**ispF – 2-C-methyl-D-erythritol 2,4-cyclodiphosphate synthase, Pseudomonas aeruginosa**

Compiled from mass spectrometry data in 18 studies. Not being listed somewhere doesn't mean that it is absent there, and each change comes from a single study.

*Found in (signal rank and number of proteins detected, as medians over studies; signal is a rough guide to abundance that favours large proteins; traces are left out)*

  pellicle biofilm	#750 of 1800 (1 study)
  cultured cells	#1000 of 2800 (15 studies, middle half 890 to 1600)
  cultured cells (Pseudomonas aeruginosa with Pseudomonas phage phiKZ)	#1500 of 3000 (2 studies, 1300 to 1800)
  intracellular in epithelial cells (Pseudomonas aeruginosa with Homo sapiens)	#2000 of 4200 (1 study)
  cultured cells (Pseudomonas aeruginosa with Pseudomonas phage WCHPA-P1)	#1900 of 3400 (1 study)

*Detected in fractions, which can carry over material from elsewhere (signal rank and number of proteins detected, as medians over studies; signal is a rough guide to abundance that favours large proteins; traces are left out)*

  cultured cells, soluble fraction	#590 of 2200 (1 study)

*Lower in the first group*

  Pseudomonas aeruginosa clinical isolate LESB58 grown in cation-adjusted Mueller-Hinton broth; carbenicillin (4 h) vs untreated 4 h control: 1.8× (n=4)